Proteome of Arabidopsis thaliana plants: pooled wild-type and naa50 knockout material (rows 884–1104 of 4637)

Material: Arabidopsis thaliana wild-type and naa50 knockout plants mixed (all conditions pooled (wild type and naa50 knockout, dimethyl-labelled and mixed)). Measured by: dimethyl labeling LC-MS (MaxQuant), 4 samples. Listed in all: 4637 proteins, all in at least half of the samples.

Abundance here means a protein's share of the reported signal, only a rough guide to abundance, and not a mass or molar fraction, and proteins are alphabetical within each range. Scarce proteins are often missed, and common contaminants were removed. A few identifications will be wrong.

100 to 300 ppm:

| gene | description |
| --- | --- |
| ABC1K1 | Protein ACTIVITY OF BC1 COMPLEX KINASE 1, chloroplastic |
| ABCF4 | ABC transporter F family member 4 |
| ACA8 | Calcium-transporting ATPase 8, plasma membrane-type |
| ACS | Acetyl-coenzyme A synthetase, chloroplastic/glyoxysomal |
| ACX4 | Acyl-coenzyme A oxidase 4, peroxisomal |
| AGAL1 | Alpha-galactosidase 1 |
| AHA2 | ATPase 2, plasma membrane-type |
| AHASS1 | Acetolactate synthase small subunit 1, chloroplastic |
| AIG2B | Protein AIG2 B |
| AIM1 | Peroxisomal fatty acid beta-oxidation multifunctional protein AIM1 |
| ALDH3I1 | Aldehyde dehydrogenase family 3 member I1, chloroplastic |
| AOC2 | Allene oxide cyclase 2, chloroplastic |
| ARGAH2 | Arginase 2, chloroplastic/mitochondrial |
| ASP3 | Aspartate aminotransferase 3, chloroplastic |
| At1g01800 | NAD(P)-binding Rossmann-fold superfamily protein |
| At1g12230 | transaldolase |
| At1g29670 | GDSL esterase/lipase At1g29670 |
| At1g48610 | Putative DNA-binding protein At1g48610 |
| At1g63660 | GMP synthase [glutamine-hydrolyzing] |
| AT1G70770.2 |  |
| At1g75040 | Pathogenesis-related protein 5 |
| At1g75280 | Isoflavone reductase homolog P3 |
| At1g78820 | EP1-like glycoprotein 1 |
| At2g19680 | Copia-like retroelement pol polyprotein |
| At2g19940 | Probable N-acetyl-gamma-glutamyl-phosphate reductase, chloroplastic |
| At2g21870 | Probable ATP synthase 24 kDa subunit, mitochondrial |
| AT2G26750 | soluble epoxide hydrolase |
| At2g35040 | MGS-like domain-containing protein |
| At2g40290 | Eukaryotic translation initiation factor 2 subunit alpha homolog |
| At2g40770 | RING-finger, DEAD-like helicase, PHD and SNF2 domain-containing protein |
| At2g43610 | Endochitinase At2g43610 |
| At2g44050 | 6,7-dimethyl-8-ribityllumazine synthase, chloroplastic |
| At2g44790 | Uclacyanin-2 |
| At3g02730 | Thioredoxin F1, chloroplastic |
| At3g08943 | ARM repeat superfamily protein |
| At3g20200 | RING-type E3 ubiquitin transferase |
| AT3G52230.1 |  |
| AT3G52500.1 |  |
| AT3G53990.1 | Universal stress protein |
| AT3G61820.1 |  |
| At4g09040 | Uncharacterized protein AT4g09040 |
| At4g10320 | Isoleucine--tRNA ligase, cytoplasmic |
| At4g16260 | Probable glucan endo-1,3-beta-glucosidase At4g16260 |
| At4g22505 | Bifunctional inhibitor/lipid-transfer protein/seed storage 2S albumin superfamily protein |
| At4g27700 | Rhodanese-like domain-containing protein 14, chloroplastic |
| At4g30010 | AT4g30010/F6G3_40 |
| At4g30140 | GDSL esterase/lipase At4g30140 |
| At5g02240 | Uncharacterized protein At5g02240 |
| At5g02940 | Putative ion channel POLLUX-like 1 |
| At5g05010 | Coatomer subunit delta |
| At5g06060 | Tropinone reductase homolog At5g06060 |
| At5g10920 | Argininosuccinate lyase, chloroplastic |
| At5g13030 | Selenoprotein O |
| At5g14260 | Uncharacterized protein At5g14260 |
| AT5G16660.2 |  |
| AT5G17710.3 | embryo defective 1241 |
| At5g25754 | Eukaryotic translation initiation factor 3 subunit L |
| At5g27670 | Probable histone H2A.5 |
| At5g46070 | Uncharacterized protein At5g46070 |
| At5g47190 | Large ribosomal subunit protein bL19cy |
| At5g48220 | indole-3-glycerol-phosphate synthase |
| AT5G56350.1 |  |
| BAG7 | BAG family molecular chaperone regulator 7 |
| BAM2 | Beta-amylase 2, chloroplastic |
| BAM3 | Beta-amylase 3, chloroplastic |
| BCAT3 | Branched-chain-amino-acid aminotransferase 3, chloroplastic |
| BFRUCT3 | Acid beta-fructofuranosidase 3, vacuolar |
| BFRUCT4 | Acid beta-fructofuranosidase 4, vacuolar |
| BGLU21 | Beta-glucosidase 21 |
| BXL7 | Probable beta-D-xylosidase 7 |
| CAD4 | Cinnamyl alcohol dehydrogenase 4 |
| CBF5 | H/ACA ribonucleoprotein complex subunit 4 |
| CBR1 | NADH--cytochrome b5 reductase 1 |
| CCT2 | T-complex protein 1 subunit beta |
| CCT6A | T-complex protein 1 subunit zeta 1 |
| CEQORH | Chloroplast envelope quinone oxidoreductase homolog |
| CHI1 | Chalcone--flavanone isomerase 1 |
| ChiC | Class V chitinase |
| CHLG | Chlorophyll synthase, chloroplastic |
| CLB | Calcium-dependent lipid-binding protein |
| CLPR3 | ATP-dependent Clp protease proteolytic subunit-related protein 3, chloroplastic |
| CLPT1 | ATP-dependent Clp protease ATP-binding subunit CLPT1, chloroplastic |
| COR15A | Protein COLD-REGULATED 15A, chloroplastic |
| COR15B | Protein COLD-REGULATED 15B, chloroplastic |
| CPN10 | 10 kDa chaperonin, mitochondrial |
| CPN60B2 | Chaperonin 60 subunit beta 2, chloroplastic |
| CRB | 12S seed storage protein CRB |
| CRRSP38 | Cysteine-rich repeat secretory protein 38 |
| CSD2 | Superoxide dismutase [Cu-Zn] 2, chloroplastic |
| CURT1C | Protein CURVATURE THYLAKOID 1C, chloroplastic |
| CWINV1 | Beta-fructofuranosidase, insoluble isoenzyme CWINV1 |
| CYP73A5 | Trans-cinnamate 4-monooxygenase |
| CYP97B3 | Cytochrome P450 97B3, chloroplastic |
| CYS6 | Cysteine proteinase inhibitor 6 |
| CYTB5-E | Cytochrome b5 isoform E |
| CYTC-1 | Cytochrome c-1 |
| DAPF | Diaminopimelate epimerase, chloroplastic |
| DEGP2 | Protease Do-like 2, chloroplastic |
| DEK4 | DEK domain-containing chromatin-associated protein 4 |
| DHS2 | Phospho-2-dehydro-3-deoxyheptonate aldolase 2, chloroplastic |
| DIR20 | Dirigent protein 20 |
| DXR | 1-deoxy-D-xylulose 5-phosphate reductoisomerase, chloroplastic |
| EGY2 | Probable zinc metalloprotease EGY2, chloroplastic |
| EIF4A1 | Eukaryotic initiation factor 4A-1 |
| EMB2761 | Threonine--tRNA ligase, chloroplastic/mitochondrial 2 |
| ENODL15 | Early nodulin-like protein 15 |
| ERD14 | Dehydrin ERD14 |
| EXL4 | Protein EXORDIUM-like 4 |
| FAD-OXR | Berberine bridge enzyme-like 22 |
| FKBP16-4 | Peptidyl-prolyl cis-trans isomerase FKBP16-4, chloroplastic |
| FKBP62 | Peptidyl-prolyl cis-trans isomerase FKBP62 |
| FKFBP | 6-phosphofructo-2-kinase/fructose-2,6-bisphosphatase |
| FLA1 | Fasciclin-like arabinogalactan protein 1 |
| FLA2 | Fasciclin-like arabinogalactan protein 2 |
| FMT | Clustered mitochondria protein |
| FOLD2 | Bifunctional protein FolD 2 |
| FTSH8 | ATP-dependent zinc metalloprotease FTSH 8, chloroplastic |
| G6PD5 | Glucose-6-phosphate 1-dehydrogenase 5, cytoplasmic |
| GC1 | Epimerase family protein SDR39U1 homolog, chloroplastic |
| GGT1 | Glutathione hydrolase 1 |
| GRF4 | 14-3-3-like protein GF14 phi |
| GSTU20 | Glutathione S-transferase U20 |
| HEME1 | Uroporphyrinogen decarboxylase 1, chloroplastic |
| HINT1 | Adenylylsulfatase HINT1 |
| HIPL1 | HIPL1 protein |
| HMGB4 | High mobility group B protein 4 |
| IAR4 | Pyruvate dehydrogenase E1 component subunit alpha-2, mitochondrial |
| IBI1 | Aspartate--tRNA ligase 2, cytoplasmic |
| IDH1 | Isocitrate dehydrogenase [NAD] regulatory subunit 1, mitochondrial |
| IGPS | Indole-3-glycerol phosphate synthase, chloroplastic |
| IMDH2 | 3-isopropylmalate dehydrogenase 2, chloroplastic |
| IMPA2 | Importin subunit alpha-2 |
| KIN14A | Kinesin-like protein KIN-14A |
| KIN5D | Kinesin-like protein KIN-5D |
| KPNB1 | Importin subunit beta-1 |
| KTI5 | Kunitz trypsin inhibitor 5 |
| LAP2 | Leucine aminopeptidase 2, chloroplastic |
| LEC | Lectin-like protein LEC |
| LHCB4.3 | Chlorophyll a-b binding protein CP29.3, chloroplastic |
| LLP | Lectin-like protein |
| LPA3 | Protein LPA3 |
| LRX3 | Leucine-rich repeat extensin-like protein 3 |
| LYM2 | LysM domain-containing GPI-anchored protein 2 |
| LYSA2 | Diaminopimelate decarboxylase 2, chloroplastic |
| MAP1B | Methionine aminopeptidase 1B, chloroplastic |
| MIRO1 | Mitochondrial Rho GTPase 1 |
| MLP423 | MLP-like protein 423 |
| MSR4 | Peptide methionine sulfoxide reductase A4, chloroplastic |
| NAD-ME2 | NAD-dependent malic enzyme 2, mitochondrial |
| NAP1;2 | Nucleosome assembly protein 1;2 |
| ndhF | NAD(P)H-quinone oxidoreductase subunit 5, chloroplastic |
| NMT2 | Phosphoethanolamine N-methyltransferase 2 |
| NOP5-2 | Probable nucleolar protein 5-2 |
| NQR | NADPH:quinone oxidoreductase |
| OTC | Ornithine transcarbamylase, chloroplastic |
| OVA2 | Isoleucine--tRNA ligase, chloroplastic/mitochondrial |
| P23-1 | Co-chaperone protein p23-1 |
| PAB4 | Polyadenylate-binding protein 4 |
| PAC1 | Proteasome subunit alpha type-4-A |
| PAP12 | Probable plastid-lipid-associated protein 12, chloroplastic |
| PAP8 | Probable plastid-lipid-associated protein 8, chloroplastic |
| PAT | Bifunctional aspartate aminotransferase and glutamate/aspartate-prephenate aminotransferase |
| PBB1 | Proteasome subunit beta type-7-A |
| PBD2 | Proteasome subunit beta type-2-B |
| PBE1 | Proteasome subunit beta type-5-A |
| PBF1 | Proteasome subunit beta type-1 |
| PCK1 | Phosphoenolpyruvate carboxykinase (ATP) 1 |
| PDH-E1 ALPHA | Pyruvate dehydrogenase E1 component subunit alpha-3, chloroplastic |
| PDH2 | Pyruvate dehydrogenase E1 component subunit beta-1, mitochondrial |
| PDX13 | Pyridoxal 5'-phosphate synthase subunit PDX1.3 |
| PER30 | Peroxidase 30 |
| PER37 | Peroxidase 37 |
| PFP-ALPHA1 | Pyrophosphate--fructose 6-phosphate 1-phosphotransferase subunit alpha 1 |
| PGIP1 | Polygalacturonase inhibitor 1 |
| PGR5 | Protein PROTON GRADIENT REGULATION 5, chloroplastic |
| PHB6 | Prohibitin-6, mitochondrial |
| PHOT1 | Phototropin-1 |
| PHOT2 | Phototropin-2 |
| PIP2-2 | Aquaporin PIP2-2 |
| PIP2-7 | Aquaporin PIP2-7 |
| PK | Pyridoxal kinase |
| PLDDELTA | Phospholipase D delta |
| PLGG1 | Plastidal glycolate/glycerate translocator 1, chloroplastic |
| PNSB2 | Photosynthetic NDH subunit of subcomplex B 2, chloroplastic |
| PP2AA2 | Serine/threonine-protein phosphatase 2A 65 kDa regulatory subunit A beta isoform |
| PUMP1 | Mitochondrial uncoupling protein 1 |
| PXM16 | Insulin-degrading enzyme-like 1, peroxisomal |
| RABC1 | Ras-related protein RABC1 |
| RH26 | DEAD-box ATP-dependent RNA helicase 26 |
| RHM1 | Trifunctional UDP-glucose 4,6-dehydratase/UDP-4-keto-6-deoxy-D-glucose 3,5-epimerase/UDP-4-keto-L-rhamnose-reductase RHM1 |
| RPL31B/RPL31A | Large ribosomal subunit protein eL31y |
| RPL32B | Large ribosomal subunit protein eL32y |
| RPN10 | 26S proteasome non-ATPase regulatory subunit 4 homolog |
| RPP3B | Large ribosomal subunit protein P3y |
| RPP5/SNC1 | Disease resistance protein RPP5 |
| RPS11C | Small ribosomal subunit protein uS17x |
| rps19 | Small ribosomal subunit protein uS19c |
| RPS27A/RPS27B | Small ribosomal subunit protein eS27z |
| RPS28C | Small ribosomal subunit protein eS28x |
| RPS3A | Small ribosomal subunit protein uS3z |
| RPS3C | Small ribosomal subunit protein uS3x |
| RPS6A | Small ribosomal subunit protein eS6z |
| RPS7A | Small ribosomal subunit protein eS7z |
| RPT4B | 26S proteasome regulatory subunit S10B homolog B |
| RPT6A | 26S proteasome regulatory subunit 8 homolog A |
| SBP1 | Selenium-binding protein 1 |
| SCPL34 | Serine carboxypeptidase-like 34 |
| SFGH | S-formylglutathione hydrolase |
| SOT12 | Cytosolic sulfotransferase 12 |
| SPP2 | Probable sucrose-phosphatase 2 |
| SPS1 | Sucrose-phosphate synthase 1 |
| SSL9 | Protein STRICTOSIDINE SYNTHASE-LIKE 9 |
| SYNC1 | Asparagine--tRNA ligase, cytoplasmic 1 |
| TRXM2 | Thioredoxin M2, chloroplastic |
| TSN2 | Ribonuclease TUDOR 2 |
| TUBB4 | Tubulin beta-4 chain |
| TUBB5 | Tubulin beta-5 chain |
| TUBB9 | Tubulin beta-9 chain |
| UPP | Uracil phosphoribosyltransferase, chloroplastic |
| VHA-F | V-type proton ATPase subunit F |
| XTH24 | Xyloglucan endotransglucosylase/hydrolase protein 24 |